**XP_020917931.1 (eukaryotic translation initiation factor 3 subunit F), Sus scrofa**

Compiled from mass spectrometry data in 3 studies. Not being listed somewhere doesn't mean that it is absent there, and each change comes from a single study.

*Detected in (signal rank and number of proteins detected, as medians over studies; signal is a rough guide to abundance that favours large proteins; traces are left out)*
• muscle satellite cells: #760 of 2700 (1 study)
• skeletal muscle (thigh): #1000 of 1700 (1 study)
• skeletal muscle (upper arm): #980 of 1600 (1 study)
• heart: #1100 of 1700 (1 study)
• skeletal muscle: #1100 of 1800 (2 studies, 1000 to 1300)